## Homo sapiens SLC22A7 Solute carrier family 22 member 7

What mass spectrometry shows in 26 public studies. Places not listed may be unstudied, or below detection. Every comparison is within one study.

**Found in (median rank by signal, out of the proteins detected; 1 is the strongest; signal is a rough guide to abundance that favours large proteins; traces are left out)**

  hepatocytes | rank 1700 of 3500 (7 studies, 1100 to 2100)
  hepatocyte spheroids | rank 1800 of 3400 (2 studies, 1300 to 2300)
  skeletal muscle | rank 2600 of 5100 (1 study)
  liver | rank 2700 of 4900 (13 studies, middle half 2400 to 2800)
  primary hepatocytes | rank 3200 of 5400 (2 studies, 2900 to 3600)
  kidney | rank 3700 of 6400 (1 study)

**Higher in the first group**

  fresh-frozen tumour tissue from patients with liver or bile duct cancers; hepatocellular carcinoma vs intrahepatic cholangiocarcinoma on normal liver: 110x (n=6)

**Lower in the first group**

  3D spheroids of primary human hepatocytes; serum-free substitute vs fetal bovine serum at seeding, 2 weeks culture: 1.5x (n=4)
  liver tissue from patients with hepatocellular carcinoma; hepatocellular carcinoma tumor vs adjacent non-tumor tissue: 3.2x (n=124)
  liver tissue of hepatocellular carcinoma patients; hepatocellular carcinoma tumor vs matched adjacent non-tumor tissue: 3.5x (n=8)
  immune cell-depleted cell pellets (tumor, hepatocyte and stromal cells) from liver tissue of patients with hepatocellular carcinoma; hepatocellular carcinoma tumor vs adjacent non-tumorous liver: 2.8x (n=29)

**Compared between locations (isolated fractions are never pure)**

  Homo sapiens; hepatic stellate cells vs hepatocytes: quantified only in Hepatocytes (n=3)
  Homo sapiens; liver sinusoidal endothelial cells vs hepatocytes: quantified only in Hepatocytes (n=3)

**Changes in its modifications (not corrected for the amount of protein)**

  S531 and/or T534 and/or S535 phosphorylation (Q9Y694): human OVCAR5 ovarian cancer cells; cisplatin for 24 h vs untreated, V5 control cells: 1.7x lower (n=4)